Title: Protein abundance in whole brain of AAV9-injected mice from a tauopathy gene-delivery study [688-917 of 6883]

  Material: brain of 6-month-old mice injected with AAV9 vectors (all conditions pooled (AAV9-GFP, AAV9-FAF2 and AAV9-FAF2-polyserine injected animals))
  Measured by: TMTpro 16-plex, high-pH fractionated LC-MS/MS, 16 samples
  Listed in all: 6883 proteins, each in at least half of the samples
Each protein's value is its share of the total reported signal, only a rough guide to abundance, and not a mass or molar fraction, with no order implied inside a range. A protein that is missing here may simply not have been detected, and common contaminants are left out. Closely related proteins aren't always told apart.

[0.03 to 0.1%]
{"gene": "Acaa2", "name": "3-ketoacyl-CoA thiolase, mitochondrial"}
{"gene": "Ahi1", "name": "Jouberin"}
{"gene": "Ahsa1", "name": "Activator of 90 kDa heat shock protein ATPase homolog 1"}
{"gene": "Alcam", "name": "CD166 antigen"}
{"gene": "Aldh7a1", "name": "Alpha-aminoadipic semialdehyde dehydrogenase"}
{"gene": "Alg2", "name": "Alpha-1,3/1,6-mannosyltransferase ALG2"}
{"gene": "Ampd2", "name": "AMP deaminase 2"}
{"gene": "Arl8a", "name": "ADP-ribosylation factor-like protein 8A"}
{"gene": "Atp5pf", "name": "ATP synthase peripheral stalk subunit F6, mitochondrial"}
{"gene": "Bcas1", "name": "Breast carcinoma-amplified sequence 1 homolog"}
{"gene": "Cacna2d2", "name": "Voltage-dependent calcium channel subunit alpha-2/delta-2"}
{"gene": "Capn2", "name": "Calpain-2 catalytic subunit"}
{"gene": "Capza2", "name": "F-actin-capping protein subunit alpha-2"}
{"gene": "Ccar2", "name": "Cell cycle and apoptosis regulator protein 2"}
{"gene": "Cd47", "name": "Leukocyte surface antigen CD47"}
{"gene": "Cep170b", "name": "Centrosomal protein of 170 kDa protein B"}
{"gene": "Clasp1", "name": "CLIP-associating protein 1"}
{"gene": "Copb1", "name": "Coatomer subunit beta"}
{"gene": "Cul3", "name": "Cullin-3"}
{"gene": "Dlg3", "name": "Disks large homolog 3"}
{"gene": "Dnaja2", "name": "DnaJ homolog subfamily A member 2"}
{"gene": "Dpp10", "name": "Inactive dipeptidyl peptidase 10"}
{"gene": "Echs1", "name": "Enoyl-CoA hydratase, mitochondrial"}
{"gene": "Eif4h", "name": "Eukaryotic translation initiation factor 4H"}
{"gene": "Etfa", "name": "Electron transfer flavoprotein subunit alpha, mitochondrial"}
{"gene": "Etl4", "name": "Enhancer trap locus 4"}
{"gene": "Ezr", "name": "Ezrin"}
{"gene": "Fus", "name": "RNA-binding protein FUS"}
{"gene": "Gnaz", "name": "Guanine nucleotide-binding protein G(z) subunit alpha"}
{"gene": "Gpx4", "name": "Phospholipid hydroperoxide glutathione peroxidase GPX4"}
{"gene": "Gria3", "name": "Glutamate receptor"}
{"gene": "Hectd4", "name": "HECT domain E3 ubiquitin protein ligase 4"}
{"gene": "Hip1r", "name": "Huntingtin-interacting protein 1-related protein"}
{"gene": "Hnrnpl", "name": "Heterogeneous nuclear ribonucleoprotein L"}
{"gene": "Hp1bp3", "name": "Heterochromatin protein 1-binding protein 3"}
{"gene": "Hprt1", "name": "Hypoxanthine-guanine phosphoribosyltransferase"}
{"gene": "Iars1", "name": "Isoleucine--tRNA ligase, cytoplasmic"}
{"gene": "Impa1", "name": "Inositol monophosphatase 1"}
{"gene": "Kars1", "name": "Lysine--tRNA ligase"}
{"gene": "Kcnab2", "name": "Voltage-gated potassium channel subunit beta-2"}
{"gene": "Kiaa0513", "name": "Uncharacterized protein KIAA0513"}
{"gene": "Lama2", "name": "Laminin subunit alpha-2"}
{"gene": "Lamb2", "name": "Laminin subunit beta-2"}
{"gene": "Lars1", "name": "Leucine--tRNA ligase, cytoplasmic"}
{"gene": "Lonp1", "name": "Lon protease homolog, mitochondrial"}
{"gene": "Macroh2a1", "name": "Core histone macro-H2A.1"}
{"gene": "Mapre3", "name": "Microtubule-associated protein RP/EB family member 3"}
{"gene": "Mical3", "name": "[F-actin]-monooxygenase MICAL3"}
{"gene": "Msn", "name": "Moesin"}
{"gene": "Mtch2", "name": "Mitochondrial carrier homolog 2"}
{"gene": "Mtcl3", "name": "Microtubule cross-linking factor 3"}
{"gene": "Naa15", "name": "N-alpha-acetyltransferase 15, NatA auxiliary subunit"}
{"gene": "Ncam2", "name": "Neural cell adhesion molecule 2"}
{"gene": "Ncan", "name": "Neurocan core protein"}
{"gene": "Ndufa12", "name": "NADH dehydrogenase [ubiquinone] 1 alpha subcomplex subunit 12"}
{"gene": "Ndufv2", "name": "NADH dehydrogenase [ubiquinone] flavoprotein 2, mitochondrial"}
{"gene": "Nrxn1", "name": "Neurexin-1"}
{"gene": "Ocrl", "name": "Inositol polyphosphate 5-phosphatase OCRL"}
{"gene": "Pacs1", "name": "Phosphofurin acidic cluster sorting protein 1"}
{"gene": "Pcp4", "name": "Calmodulin regulator protein PCP4"}
{"gene": "Pgrmc1", "name": "Membrane-associated progesterone receptor component 1"}
{"gene": "Ppid", "name": "Peptidyl-prolyl cis-trans isomerase D"}
{"gene": "Ppme1", "name": "Protein phosphatase methylesterase 1"}
{"gene": "Ppp3r1", "name": "Calcineurin subunit B type 1"}
{"gene": "Psmc3", "name": "26S proteasome regulatory subunit 6A"}
{"gene": "Psmc6", "name": "26S proteasome regulatory subunit 10B"}
{"gene": "Ptpn11", "name": "Tyrosine-protein phosphatase non-receptor type 11"}
{"gene": "Rab7a", "name": "Ras-related protein Rab-7a"}
{"gene": "Ranbp2", "name": "E3 SUMO-protein ligase RanBP2"}
{"gene": "Rars1", "name": "Arginine--tRNA ligase, cytoplasmic"}
{"gene": "Rasgrf1", "name": "Ras-specific guanine nucleotide-releasing factor 1"}
{"gene": "Rbmxl1", "name": "RNA binding motif protein, X-linked-like-1"}
{"gene": "Rgs7", "name": "Regulator of G protein signaling 7"}
{"gene": "Rps11", "name": "Small ribosomal subunit protein uS17"}
{"gene": "Rps16", "name": "Small ribosomal subunit protein uS9"}
{"gene": "Rrbp1", "name": "Ribosome-binding protein 1"}
{"gene": "RTRAF", "name": "RNA transcription, translation and transport factor protein"}
{"gene": "Sacs", "name": "Sacsin"}
{"gene": "Sccpdh", "name": "Saccharopine dehydrogenase-like oxidoreductase"}
{"gene": "Septin9", "name": "Septin-9"}
{"gene": "Sfxn5", "name": "Sideroflexin-5"}
{"gene": "Slc32a1", "name": "Vesicular inhibitory amino acid transporter"}
{"gene": "Slc8a1", "name": "Sodium/calcium exchanger 1"}
{"gene": "Slk", "name": "STE20-like serine/threonine-protein kinase"}
{"gene": "Smc1a", "name": "Structural maintenance of chromosomes protein 1A"}
{"gene": "Ssb", "name": "Lupus La protein homolog"}
{"gene": "Tbc1d10b", "name": "TBC1 domain family member 10B"}
{"gene": "Tpm1", "name": "Tropomyosin 1, alpha"}
{"gene": "Trim2", "name": "Tripartite motif-containing protein 2"}
{"gene": "Tubb5", "name": "Tubulin beta-5 chain"}
{"gene": "Ugp2", "name": "UTP--glucose-1-phosphate uridylyltransferase"}
{"gene": "Unc13a", "name": "Protein unc-13 homolog A"}
{"gene": "Uqcrb", "name": "Cytochrome b-c1 complex subunit 7"}
{"gene": "Uqcrfs1", "name": "Cytochrome b-c1 complex subunit Rieske, mitochondrial"}
{"gene": "Usp14", "name": "Ubiquitin carboxyl-terminal hydrolase 14"}
{"gene": "Vamp1", "name": "Vesicle-associated membrane protein 1"}

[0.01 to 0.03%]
{"gene": "Acadm", "description": "Medium-chain specific acyl-CoA dehydrogenase, mitochondrial"}
{"gene": "Acsl1", "description": "Long-chain-fatty-acid--CoA ligase 1"}
{"gene": "Adap1", "description": "ArfGAP with dual PH domains 1"}
{"gene": "Adh5", "description": "Alcohol dehydrogenase class-3"}
{"gene": "Agap2", "description": "Arf-GAP with GTPase, ANK repeat and PH domain-containing protein 2"}
{"gene": "Ak3", "description": "GTP:AMP phosphotransferase AK3, mitochondrial"}
{"gene": "Anxa7", "description": "Annexin A7"}
{"gene": "Ap1g1", "description": "AP-1 complex subunit gamma-1"}
{"gene": "Apoa1", "description": "Apolipoprotein A-I"}
{"gene": "Arcn1", "description": "Coatomer subunit delta"}
{"gene": "Arfgap1", "description": "ADP-ribosylation factor GTPase-activating protein 1"}
{"gene": "Arfgef2", "description": "Brefeldin A-inhibited guanine nucleotide-exchange protein 2"}
{"gene": "Arhgap35", "description": "Rho GTPase-activating protein 35"}
{"gene": "Arhgef7", "description": "Rho guanine nucleotide exchange factor 7"}
{"gene": "Atic", "description": "Bifunctional purine biosynthesis protein ATIC"}
{"gene": "Atp5if1", "description": "ATPase inhibitor, mitochondrial"}
{"gene": "Atp6v1f", "description": "V-type proton ATPase subunit F"}
{"gene": "Bcap31", "description": "B-cell receptor-associated protein 31"}
{"gene": "Blmh", "description": "Bleomycin hydrolase"}
{"gene": "C3", "description": "Complement C3"}
{"gene": "Cab39", "description": "Calcium-binding protein 39"}
{"gene": "Cacybp", "description": "Calcyclin-binding protein"}
{"gene": "Cald1", "description": "Caldesmon 1"}
{"gene": "Camk4", "description": "Calcium/calmodulin-dependent protein kinase type IV"}
{"gene": "Cars1", "description": "Cysteine--tRNA ligase, cytoplasmic"}
{"gene": "Cend1", "description": "Cell cycle exit and neuronal differentiation protein 1"}
{"gene": "Chchd6", "description": "MICOS complex subunit Mic25"}
{"gene": "Clic4", "description": "Chloride intracellular channel protein 4"}
{"gene": "Cndp2", "description": "Cytosolic non-specific dipeptidase"}
{"gene": "Cntn2", "description": "Contactin-2"}
{"gene": "Cntnap2", "description": "Contactin-associated protein-like 2"}
{"gene": "Cops4", "description": "COP9 signalosome complex subunit 4"}
{"gene": "Coro1c", "description": "Coronin-1C"}
{"gene": "Coro2b", "description": "Coronin-2B"}
{"gene": "Cracdl", "description": "Capping protein inhibiting regulator of actin like"}
{"gene": "Ctsd", "description": "Cathepsin D"}
{"gene": "Cul5", "description": "Cullin-5"}
{"gene": "Cyb5r3", "description": "NADH-cytochrome b5 reductase 3"}
{"gene": "Cyrib", "description": "CYFIP-related Rac1 interactor B"}
{"gene": "Ddx23", "description": "RNA helicase"}
{"gene": "Ddx39b", "description": "Spliceosome RNA helicase Ddx39b"}
{"gene": "Dhrs1", "description": "Dehydrogenase/reductase SDR family member 1"}
{"gene": "Dnajc5", "description": "DnaJ homolog subfamily C member 5"}
{"gene": "Dync1i1", "description": "Cytoplasmic dynein 1 intermediate chain 1"}
{"gene": "Eef1g", "description": "Elongation factor 1-gamma"}
{"gene": "Eif3c", "description": "Eukaryotic translation initiation factor 3 subunit C"}
{"gene": "Eml2", "description": "Echinoderm microtubule-associated protein-like 2"}
{"gene": "Eps15l1", "description": "Epidermal growth factor receptor substrate 15-like 1"}
{"gene": "Ermn", "description": "Ermin"}
{"gene": "Etfb", "description": "Electron transfer flavoprotein subunit beta"}
{"gene": "Git1", "description": "ARF GTPase-activating protein GIT1"}
{"gene": "Glo1", "description": "Lactoylglutathione lyase"}
{"gene": "Glrx3", "description": "Glutaredoxin-3"}
{"gene": "Gpr158", "description": "Metabotropic glycine receptor"}
{"gene": "Gps1", "description": "COP9 signalosome complex subunit 1"}
{"gene": "Gsn", "description": "Gelsolin"}
{"gene": "Gspt1", "description": "Eukaryotic peptide chain release factor GTP-binding subunit ERF3A"}
{"gene": "Gucy1a2", "description": "guanylate cyclase"}
{"gene": "H1-0", "description": "Histone H1.0"}
{"gene": "Hapln1", "description": "Hyaluronan and proteoglycan link protein 1"}
{"gene": "Hgs", "description": "Hepatocyte growth factor-regulated tyrosine kinase substrate"}
{"gene": "Homer1", "description": "Homer protein homolog 1"}
{"gene": "Ilf2", "description": "Interleukin enhancer-binding factor 2"}
{"gene": "Ilf3", "description": "Interleukin enhancer-binding factor 3"}
{"gene": "Ipo5", "description": "Importin-5"}
{"gene": "Kbtbd11", "description": "Kelch repeat and BTB domain-containing protein 11"}
{"gene": "Lrrc47", "description": "Leucine-rich repeat-containing protein 47"}
{"gene": "Luzp1", "description": "Leucine zipper protein 1"}
{"gene": "Madd", "description": "MAP kinase-activating death domain protein"}
{"gene": "Map2k4", "description": "Dual specificity mitogen-activated protein kinase kinase 4"}
{"gene": "Mars1", "description": "Methionine--tRNA ligase, cytoplasmic"}
{"gene": "Mat2a", "description": "S-adenosylmethionine synthase isoform type-2"}
{"gene": "Me1", "description": "NADP-dependent malic enzyme"}
{"gene": "Mpp3", "description": "MAGUK p55 subfamily member 3"}
{"gene": "Myl6", "description": "Myosin light polypeptide 6"}
{"gene": "Naxe", "description": "NAD(P)H-hydrate epimerase"}
{"gene": "Ndufb5", "description": "NADH dehydrogenase [ubiquinone] 1 beta subcomplex subunit 5, mitochondrial"}
{"gene": "Ndufb6", "description": "NADH dehydrogenase [ubiquinone] 1 beta subcomplex subunit 6"}
{"gene": "Nudc", "description": "Nuclear migration protein nudC"}
{"gene": "Osbpl1a", "description": "Oxysterol-binding protein-related protein 1"}
{"gene": "Pa2g4", "description": "Proliferation-associated protein 2G4"}
{"gene": "Paics", "description": "Bifunctional phosphoribosylaminoimidazole carboxylase/phosphoribosylaminoimidazole succinocarboxamide synthetase"}
{"gene": "Pak2", "description": "Serine/threonine-protein kinase PAK 2"}
{"gene": "Pfas", "description": "Phosphoribosylformylglycinamidine synthase"}
{"gene": "Pip5k1c", "description": "Phosphatidylinositol 4-phosphate 5-kinase type-1 gamma"}
{"gene": "Pitpnm1", "description": "Membrane-associated phosphatidylinositol transfer protein 1"}
{"gene": "Pitrm1", "description": "Presequence protease, mitochondrial"}
{"gene": "Plxnb1", "description": "Plexin-B1"}
{"gene": "Ppfia2", "description": "Liprin-alpha-2"}
{"gene": "Ppp1ca", "description": "Serine/threonine-protein phosphatase PP1-alpha catalytic subunit"}
{"gene": "Ppp1r12a", "description": "Protein phosphatase 1 regulatory subunit 12A"}
{"gene": "Prdx3", "description": "Thioredoxin-dependent peroxide reductase, mitochondrial"}
{"gene": "Psmc1", "description": "26S proteasome regulatory subunit 4"}
{"gene": "Psmc4", "description": "26S proteasome regulatory subunit 6B"}
{"gene": "Psmd6", "description": "26S proteasome non-ATPase regulatory subunit 6"}
{"gene": "Ptprd", "description": "Receptor-type tyrosine-protein phosphatase delta"}
{"gene": "Ptprn2", "description": "Receptor-type tyrosine-protein phosphatase N2"}
{"gene": "Rab3gap1", "description": "Rab3 GTPase-activating protein catalytic subunit"}
{"gene": "Rab3gap2", "description": "Rab3 GTPase-activating protein non-catalytic subunit"}
{"gene": "Rabggta", "description": "Geranylgeranyl transferase type-2 subunit alpha"}
{"gene": "Rbm14", "description": "RNA-binding protein 14"}
{"gene": "Rpl12", "description": "Large ribosomal subunit protein uL11"}
{"gene": "Rpl24", "description": "Large ribosomal subunit protein eL24"}
{"gene": "Rpl32", "description": "Large ribosomal subunit protein eL32"}
{"gene": "Rpl7a", "description": "Large ribosomal subunit protein eL8"}
{"gene": "Rps18", "description": "Small ribosomal subunit protein uS13"}
{"gene": "Rps6", "description": "Small ribosomal subunit protein eS6"}
{"gene": "Sae1", "description": "SUMO-activating enzyme subunit 1"}
{"gene": "Sf3b1", "description": "Splicing factor 3B subunit 1"}
{"gene": "Sf3b2", "description": "Splicing factor 3B subunit 2"}
{"gene": "Sfxn3", "description": "Sideroflexin-3"}
{"gene": "Sirpa", "description": "Tyrosine-protein phosphatase non-receptor type substrate 1"}
{"gene": "Slc1a3", "description": "Excitatory amino acid transporter 1"}
{"gene": "Slc25a10", "description": "Mitochondrial dicarboxylate carrier"}
{"gene": "Slc25a25", "description": "Mitochondrial adenyl nucleotide antiporter SLC25A25"}
{"gene": "Sorbs1", "description": "Sorbin and SH3 domain-containing protein 1"}
{"gene": "Spag9", "description": "C-Jun-amino-terminal kinase-interacting protein 4"}
{"gene": "Spta1", "description": "Spectrin alpha chain, erythrocytic 1"}
{"gene": "Srgap3", "description": "SLIT-ROBO Rho GTPase-activating protein 3"}
{"gene": "Syp", "description": "Synaptophysin"}
{"gene": "Tceal5", "description": "Transcription elongation factor A protein-like 5"}
{"gene": "Timm44", "description": "Mitochondrial import inner membrane translocase subunit TIM44"}
{"gene": "Tom1l2", "description": "TOM1-like protein 2"}
{"gene": "Tst", "description": "Thiosulfate sulfurtransferase"}
{"gene": "Ttc7b", "description": "Tetratricopeptide repeat protein 7B"}
{"gene": "Uba3", "description": "NEDD8-activating enzyme E1 catalytic subunit"}
{"gene": "Ube2n", "description": "Ubiquitin-conjugating enzyme E2 N"}
{"gene": "Uso1", "description": "General vesicular transport factor p115"}
{"gene": "Usp15", "description": "Ubiquitin carboxyl-terminal hydrolase 15"}
{"gene": "Utrn", "description": "Utrophin"}
{"gene": "Vps13a", "description": "Intermembrane lipid transfer protein VPS13A"}
{"gene": "Vps53", "description": "Vacuolar protein sorting-associated protein 53 homolog"}
{"gene": "Vwa8", "description": "von Willebrand factor A domain-containing protein 8"}
{"gene": "Wdfy3", "description": "WD repeat and FYVE domain-containing protein 3"}